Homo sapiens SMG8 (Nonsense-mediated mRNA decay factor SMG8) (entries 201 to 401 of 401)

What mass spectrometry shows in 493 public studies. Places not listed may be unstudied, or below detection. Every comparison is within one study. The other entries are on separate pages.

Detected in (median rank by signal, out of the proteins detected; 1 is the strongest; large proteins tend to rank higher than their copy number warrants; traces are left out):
• Calu-3 cells (Homo sapiens with Severe acute respiratory syndrome coronavirus 2); rank 3800 of 7400 (3 studies, 3400 to 4500)
• H9 embryonic stem cells; rank 3000 of 4600 (1 study)
• Huh7 cells (Homo sapiens with SARS coronavirus); rank 3600 of 6500 (1 study)
• colon cancer cells; rank 3500 of 6100 (1 study)
• T-REx-293 cells; rank 4200 of 8900 (1 study)
• VCaP cells; rank 3700 of 7100 (1 study)
• A549-ACE2 cells; rank 3500 of 6000 (2 studies, 3200 to 3700)
• cardiac endothelial cells; rank 4100 of 8400 (1 study)
• NCI-H2030 cells; rank 4000 of 7900 (1 study)
• CaOV3 cells; rank 3200 of 5000 (1 study)
• liver; rank 3600 of 6300 (2 studies, 1900 to 5200)
• EA.hy926 cells; rank 4000 of 7900 (2 studies, 3400 to 4500)
• A549-ACE2 cells (Homo sapiens with Severe acute respiratory syndrome coronavirus 2); rank 3500 of 6000 (2 studies, 3200 to 3800)
• T cells; rank 3100 of 4700 (2 studies, 2500 to 3600)
• HL-60 cells; rank 3400 of 5700 (3 studies, 3000 to 3900)
• Ewing sarcoma xenograft tumors (Homo sapiens with Mus musculus); rank 3400 of 5600 (1 study)
• THP-1 macrophages; rank 3400 of 5600 (4 studies, 2700 to 3800)
• MFM223 and MDA-MB-231 cells; rank 3800 of 6900 (1 study)
• SEM cells; rank 4100 of 8100 (1 study)
• U251 cells; rank 3700 of 6600 (2 studies, 3500 to 3900)
• neural stem cells; rank 4200 of 8400 (2 studies, 3700 to 4700)
• naive T cells; rank 3300 of 5400 (1 study)
• VL-17A cells; rank 3600 of 6100 (1 study)
• SK-N-SH cells (Homo sapiens with Severe acute respiratory syndrome coronavirus 2); rank 3100 of 4600 (1 study)
• HUVEC-CS cells; rank 3500 of 5900 (1 study)
• HEK293 Flp-In cells; rank 4200 of 8400 (1 study)
• brain microvascular endothelial cells; rank 3700 of 6500 (2 studies, 3300 to 4100)
• SW480 cells; rank 3900 of 7400 (6 studies, 2300 to 5200)
• glioma stem cells; rank 4200 of 8500 (2 studies, 3300 to 5100)
• stem cell-derived cerebral organoids; rank 3400 of 5600 (1 study)
• iPSC-derived retinal pigment epithelium; rank 4000 of 7600 (1 study)
• SCC13 cells; rank 3000 of 4400 (1 study)
• HCT-15 cells; rank 3400 of 5400 (1 study)
• EGI-1 cells; rank 3500 of 5800 (1 study)
• H441 cells; rank 4100 of 7700 (2 studies, 3800 to 4300)
• iPSC-derived cardiac cells; rank 3800 of 6800 (1 study)
• SK-MEL-2 cells; rank 4200 of 8000 (1 study)
• A2780 cells; rank 4000 of 7600 (2 studies, 3900 to 4200)
• SK-N-BE(2) cells (Homo sapiens with Human alphaherpesvirus 3); rank 3500 of 5600 (1 study)
• AsPC-1 cells; rank 3800 of 6700 (1 study)
• induced pluripotent stem cells; rank 4100 of 7900 (10 studies, middle half 3200 to 4400)
• Mono-Mac-6 cells; rank 3600 of 6000 (1 study)
• K029A cells; rank 3800 of 6600 (1 study)
• embryoid bodies; rank 4000 of 7200 (1 study)
• Huh7 cells (Homo sapiens with Severe acute respiratory syndrome coronavirus 2); rank 4100 of 7600 (1 study)
• MD55A3 cells; rank 4100 of 7700 (1 study)
• SK-MEL-147 cells; rank 4200 of 8000 (1 study)
• U1 cells (Homo sapiens with Human immunodeficiency virus 1); rank 3800 of 6400 (1 study)
• MelJuSo cells; rank 3900 of 6700 (1 study)
• bronchial epithelial cells (Homo sapiens with Severe acute respiratory syndrome coronavirus 2); rank 3500 of 5400 (1 study)
• WM239A cells; rank 4000 of 7200 (1 study)
• HAP1 cells; rank 4000 of 7100 (9 studies, middle half 3900 to 4200)
• MEG-01 cells; rank 4100 of 7300 (2 studies, 3300 to 4800)
• iPSC-derived cardiomyocytes; rank 4400 of 8600 (2 studies, 3700 to 5200)
• Ramos cells; rank 3900 of 6600 (3 studies, 2600 to 4300)
• SW1463 cells; rank 4400 of 8600 (1 study)
• OVCAR-3 cells; rank 4500 of 8700 (2 studies, 4100 to 4900)
• AC16 cells; rank 3900 of 6500 (2 studies, 3800 to 3900)
• prostate cancer cells; rank 4700 of 9600 (1 study)
• colorectal cancer organoids; rank 3800 of 6300 (2 studies, 3700 to 4000)
• gingival fibroblasts (Homo sapiens with Human alphaherpesvirus 1); rank 3500 of 5200 (1 study)
• U937 cells; rank 4000 of 6800 (2 studies, 3600 to 4400)
• Huh7 cells; rank 4200 of 7500 (8 studies, middle half 3800 to 4600)
• hepatocytes; rank 3500 of 5200 (1 study)
• pancreatic tumor; rank 4400 of 8200 (2 studies, 4000 to 4900)
• MCF10A cells; rank 4200 of 7300 (4 studies, 3600 to 5100)
• memory T cells; rank 3600 of 5500 (1 study)
• liver spheroids; rank 3800 of 5900 (1 study)
• hepatic stellate cells; rank 3900 of 6400 (1 study)
• cancer cell lines; rank 4200 of 7300 (1 study)
• Panc-1 cells; rank 4100 of 6800 (4 studies, 3000 to 4600)
• KYSE-270 cells; rank 4500 of 8300 (1 study)
• peripheral blood mononuclear cells; rank 3900 of 6100 (2 studies, 3700 to 4100)
• differentiated neural progenitor cells; rank 3800 of 5900 (1 study)
• UT-7 cells; rank 3800 of 5900 (1 study)
• Jurkat cells; rank 4300 of 7500 (7 studies, 2200 to 5300)
• iPSC-derived astrocytes; rank 4200 of 6900 (2 studies, 4100 to 4200)
• tumor pericytes; rank 3700 of 5600 (1 study)
• HT-29 cells; rank 4600 of 8300 (4 studies, 4300 to 4900)
• OE33 cells; rank 3700 of 5500 (1 study)
• bronchial epithelial cells; rank 3700 of 5500 (1 study)
• organotypic epidermis; rank 4100 of 6700 (1 study)
• GP2d cells; rank 4000 of 6200 (1 study)
• germinal vesicle oocytes; rank 3900 of 6000 (1 study)
• PLB-985 cells; rank 3900 of 5900 (1 study)
• bronchial epithelial cells (Homo sapiens with Severe acute respiratory syndrome-related coronavirus); rank 3700 of 5400 (1 study)
• A549-ACE2 cells (Homo sapiens with Severe acute respiratory syndrome-related coronavirus); rank 3800 of 5700 (1 study)
• JeKo-1 cells; rank 3800 of 5500 (1 study)
• neurons; rank 3800 of 5800 (1 study)
• foreskin fibroblasts; rank 4300 of 7200 (1 study)
• breast tumor; rank 4100 of 6700 (1 study)
• telencephalic organoids; rank 3900 of 5900 (1 study)
• MM6 cells; rank 3900 of 5900 (1 study)
• neural progenitor cells; rank 4400 of 7500 (2 studies, 3900 to 4900)
• SK-N-BE(2) cells; rank 4200 of 6800 (2 studies, 3300 to 5100)
• THP-1 cells; rank 4000 of 6100 (7 studies, 840 to 4200)
• microglia; rank 4300 of 7200 (1 study)
• Calu-3 cells; rank 4400 of 7400 (2 studies, 3800 to 5000)
• SU.86.86 cells; rank 4600 of 7900 (1 study)
• ML-2 cells; rank 3900 of 5800 (1 study)
• endothelial colony forming cells; rank 4700 of 8300 (1 study)
• KG-1 cells; rank 4000 of 6000 (1 study)
• Caco-2 cells (Homo sapiens with Severe acute respiratory syndrome coronavirus 2); rank 4500 of 7400 (1 study)
• prefrontal cortex; rank 4800 of 8500 (1 study)
• RS4;11 cells; rank 4000 of 5800 (1 study)
• SK-BR-3 cells; rank 3900 of 5600 (1 study)
• EBC-1 cells; rank 4400 of 7100 (1 study)
• ME-1 cells; rank 4000 of 5800 (1 study)
• midbrain organoids; rank 4200 of 6300 (1 study)
• NCI-H1975 cells; rank 4700 of 7900 (1 study)
• double-positive cells; rank 4000 of 5800 (1 study)
• mesangial cells; rank 4400 of 6800 (1 study)
• HMC3 cells; rank 4800 of 8100 (2 studies, 4300 to 5400)
• cervical squamous cell carcinoma cells; rank 4300 of 6300 (1 study)
• KM12C cells; rank 4500 of 6800 (1 study)
• BE(2)-C cells; rank 4700 of 7400 (1 study)
• Caco-2 cells; rank 4600 of 7100 (2 studies, 4400 to 4700)
• H460 cells; rank 4400 of 6500 (1 study)
• breast; rank 4700 of 7300 (1 study)
• KM12SM cells; rank 4500 of 6700 (1 study)
• valve interstitial cells; rank 4800 of 7600 (1 study)
• ovarian tumor; rank 5000 of 8100 (2 studies, 4500 to 5400)
• mobilized peripheral blood CD34+ cells; rank 5100 of 8300 (1 study)
• SW620 cells; rank 4800 of 7300 (2 studies, 4300 to 5200)
• lung adenocarcinoma cells; rank 4700 of 7100 (2 studies, 3900 to 5600)
• MV4-11 cells; rank 4900 of 7400 (3 studies, 3800 to 5200)
• leukemic stem/progenitor cells; rank 5000 of 7800 (1 study)
• DAOY cells; rank 4800 of 7000 (1 study)
• articular chondrocytes; rank 4900 of 7200 (1 study)
• MDA-MB-468 cells; rank 7100 of 11000 (1 study)
• colorectal tumor; rank 6800 of 10000 (1 study)

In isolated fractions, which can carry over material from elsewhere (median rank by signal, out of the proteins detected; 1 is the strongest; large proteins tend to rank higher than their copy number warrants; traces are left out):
• MCF-12F cells, mitochondria; rank 210 of 2100 (1 study)
• MDA-MB-231 cells, mitochondria; rank 320 of 2100 (1 study)
• T47D cells, mitochondria; rank 340 of 2100 (1 study)
• fibroblasts, organelles (Homo sapiens with Murine respirovirus); rank 1600 of 6700 (1 study)
• fibroblasts, organelles; rank 1600 of 6700 (1 study)
• Huh7 cells, cytoplasm; rank 1600 of 5700 (1 study)

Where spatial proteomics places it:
• nucleus; U2OS cells, CFBE41o- cells

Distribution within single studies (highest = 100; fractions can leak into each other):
• MCF7 cells 100, LCC2 cells 79, HCC1954 cells 66, HCC1937 cells 60, down to SK-BR-3 cells 49
• MCF7 cells 100, HCC1143 cells 73, HCC1419 cells 70, HCC38 cells 69, down to SUM149PT cells 55
• HCC2157 cells 100, HCC1599 cells 95, MDA-MB-231 cells 88, BT-549 cells 74, down to MDA-MB-468 cells 34
• SK-MEL-1 cells 100, G-361 cells 80, A375 cells 75, SK-MEL-3 cells 72, down to RPMI-7951 cells 41
• COR-L24 cells 100, TT cells 82, KYSE-270 cells 43, SU.86.86 cells 37
• SK-N-AS cells 100, HEK293T cells 89, CAL-33 cells 71, Jurkat cells 45
• U2OS cells 100, HCT116 cells 68, RPE1 cells 54, HEK293T cells 53
• MCF7 cells 100, LPS141 cells 73, A431 cells 57, BLM cells 52, down to NCI-H1975 cells 29
• MIA PaCa-2 cells 100, HPAC cells 83, PANC-1 cells 73, SW1990 cells 68, down to AsPC-1 cells 48

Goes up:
• human A549 cells | NS1 G184R vs NS1 G184 virus (F103/M106 background) | 2.1-fold (n=6)
• human Calu-3 cells | SARS-CoV-2 infection (24 h) vs mock | 1.6-fold (n=3)
• human EW-7 Ewing sarcoma cells with doxycycline-inducible EWSR1-FLI1 shRNA | doxycycline-induced EWSR1-FLI1 knockdown vs untreated | 1.9-fold (n=3)
• urea-soluble insoluble fraction of human HEK293 cells transfected with huntingtin exon 1 constructs | Httex1 72Q vs Httex1 16Q | 2.4-fold (n=3)
• human HEK293 Flp-In T-REx cells | ATP5MG-tFT expression vs no fusion protein | quantified only in ATP5MG-tFT (n=4)
• human HEK293T cells | MG132 vs DMSO in complete medium | 1.7-fold (n=4)
• human HEK293T cells | MG132 vs DMSO in cysteine-free medium | 1.7-fold (n=4)
• CD34-positive hematopoietic stem cells from mobilized peripheral blood of healthy donors, expanded in vitro | 14 days on 2D polystyrene vs day 0 | 2.4-fold (n=4)
• human K029A melanoma cells | chronic BRAF-inhibitor resistant vs parental, both DMSO-treated | 1.4-fold (n=3)
• immortalized human KM155C25 skeletal muscle satellite cells | differentiation day 4 (96 h) vs proliferating myoblasts (day -1) | 1.3-fold (n=3)
• single human PC3 prostate cancer cells | cisplatin-induced drug-resistant cells vs parental | 3.8-fold (n=72)
• human SH-SY5Y neuroblastoma cells | differentiated vs undifferentiated, wild type | 1.6-fold (n=3)
• human SK-N-BE2 neuroblastoma cells | VZV infection (48 h) vs uninfected | 1.5-fold (n=12)
• human U1 promonocytic cells latently infected with HIV-1 | prostratin vs untreated | 1.5-fold (n=3)
• human U1 promonocytic cells latently infected with HIV-1 | DON vs untreated | 1.3-fold (n=3)

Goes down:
• human ASC/TERT1 adipose-derived mesenchymal stem cells carrying a control shRNA vector | osteogenic induction for 14 days vs growth medium (day 0), control shRNA cells | 1.6-fold (n=3)
• human cultured cell line | 17-AAG vs DMSO, in wild-type cells | 3.2-fold (n=3)
• human cultured cell line | 17-AAG vs DMSO, in CHIP knockout cells | 2.8-fold (n=3)
• proliferative early-passage human IMR90 lung fibroblasts | DMAG-17 (3 days) vs untreated | 2.2-fold (n=3)
• human iPSC-derived cardiomyocytes | day 60 vs day 5 of maturation, cTnC D65A mutant | 2.3-fold (n=3)
• human NGN3-inducible iPSC-derived neurons (NGN3m line) differentiated in culture | day 3 vs day 0 of doxycycline-induced NGN3 differentiation | 2-fold (n=3)
• human NGN3-inducible iPSC-derived neurons (NGN3m line) differentiated in culture | day 5 vs day 0 of doxycycline-induced NGN3 differentiation | 2.1-fold (n=3)
• human Ff-I01 iPSCs differentiated into hepatocyte-like cells in 2D culture | day 13 of differentiation vs day 0 iPSCs | 1.6-fold (n=3)
• human Ff-I01 iPSCs differentiated into hepatocyte-like cells in 2D culture | day 17 of differentiation vs day 0 iPSCs | 2.1-fold (n=2)
• human Ff-I01 iPSCs differentiated into hepatocyte-like cells in 2D culture | day 21 of differentiation vs day 0 iPSCs | 1.4-fold (n=3)
• human MCF7 breast cancer cells | tamoxifen-resistant (TAMR) vs parental, both serum-starved and unstimulated | 1.5-fold (n=3)
• human MDA-MB-231 triple-negative breast cancer cells | radioresistant vs parental (radiosensitive) | 1.5-fold (n=3)
• human MOLM-14 acute myeloid leukemia cells | 100 nM crenolanib vs DMSO control | 1.3-fold (n=3)
• human PaTu-8902 pancreatic cancer cells | 500 nM brequinar (7 days) vs DMSO | 1.5-fold (n=3)
• human THP-1 cells | Semliki Forest virus infection vs mock | 3.9-fold (n=4)

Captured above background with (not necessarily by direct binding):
• streptavidin pull-downs of biotinylated proteins from human Flp-In T-REx 293 cells expressing FLAG-TurboID constructs | FLAG-TurboID-UPF1 vs FLAG-TurboID alone, in SMG7 knockout cells | quantified only in UPF1 SMG7 KO (n=3)
• streptavidin pull-downs of biotinylated proteins from human Flp-In T-REx 293 cells expressing FLAG-TurboID constructs | FLAG-TurboID-UPF1 vs FLAG-TurboID alone, in SMG7 knockout cells with SMG5 knockdown | quantified only in UPF1 KO+SMG5 KD (n=3)
• anti-Strep pull-downs from human HEK293 Flp-In T-REx cells inducibly expressing SH-tagged bait | SH-SZT2 pull-down (starved) vs SH-GFP pull-down | quantified only in SZT2 starved (n=6)
• streptavidin pull-downs of biotinylated proteins from human HEK293 DPP9 knockout Flp-In T-REx cells | HA-miniTurboID-DPP9 S730A pull-down vs cells without bait, both with thapsigargin | quantified only in mTB-DPP9 S730A bait (n=2)
• streptavidin pull-downs of biotinylated proteins from SGTA-knockout human HepG2 cells expressing BioID2 fusions | wild-type SGTA-BioID2 vs Myc-BioID2 | 2.1-fold (n=3)

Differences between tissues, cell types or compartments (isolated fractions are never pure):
• Homo sapiens CD4+ T cells | nucleus vs cytosol, resting cells | 2.5-fold lower (n=3)
• Homo sapiens CD4+ T cells | membrane/organelle fraction vs cytosol, resting cells | 1.9-fold lower (n=3)
• Homo sapiens | HT-29 cells vs iPSCs | 1.5-fold lower (n=3)

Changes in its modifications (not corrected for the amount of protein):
• S469 phosphorylation (Q8ND04): human retinal pigment epithelial cells | USP7 inhibitor (2 h) vs untreated | 1.7-fold higher (n=3)
• S469 phosphorylation (Q8ND04): human retinal pigment epithelial cells | USP7 inhibitor (4 h) vs untreated | 2.2-fold higher (n=2)
• S469 phosphorylation (Q8ND04): human retinal pigment epithelial cells | okadaic acid vs untreated | 1.3-fold higher (n=3)
• S586 phosphorylation (Q8ND04): human pancreatic islets from an organ donor | GLP-1 (100 nM) vs buffer with 10 mM glucose | 2.3-fold lower (n=4)
• S668 phosphorylation (Q8ND04): human foreskin fibroblast HFF-1 cells | monkeypox virus infection (24 h) vs mock | quantified only in MPXV 24 h (n=5)
• S668 phosphorylation (Q8ND04): human SW837 colorectal cancer cells | MRTX1257 (72 h) vs DMSO | 1.3-fold lower (n=4)
• S742 phosphorylation (Q8ND04): human A549 cells | HBSS starvation (1 h) vs fed DMEM | 3.9-fold higher (n=6)
• S742 phosphorylation (Q8ND04): human BL-2 Burkitt lymphoma cells | 30 min anti-IgM stimulation vs unstimulated, both with DMSO solvent | 1.8-fold higher (n=2)
• S742 phosphorylation (Q8ND04): human cardiac myocytes (HCM) in culture | 10% serum (10 min) vs untreated | 1.6-fold higher (n=4)
• S742 phosphorylation (Q8ND04): human HaCaT cells | 10% serum (10 min) vs untreated | 320-fold higher (n=4)
• S742 phosphorylation (Q8ND04): human ML-1 cells | 10% serum (10 min) vs untreated | 2.2-fold higher (n=4)
• S742 phosphorylation (Q8ND04): human retinal pigment epithelial cells | okadaic acid vs untreated | 1.4-fold higher (n=3)
• S895 phosphorylation (Q8ND04): human HaCaT cells | 10% serum (10 min) vs untreated | 7.7-fold lower (n=4)
• S895 phosphorylation (Q8ND04): human HepG2 cells | 10% serum (10 min) vs untreated | 4.9-fold lower (n=4)
• S895 phosphorylation (Q8ND04): human RPE1 epithelial cells | DYRK1B-SFB overexpression (doxycycline, 36 h) vs DYRK1B control line | 1.4-fold lower (n=2)
• T657 phosphorylation (Q8ND04): human HCT116 cells | Salmonella infection (30 min) vs uninfected | 1.7-fold higher (n=3)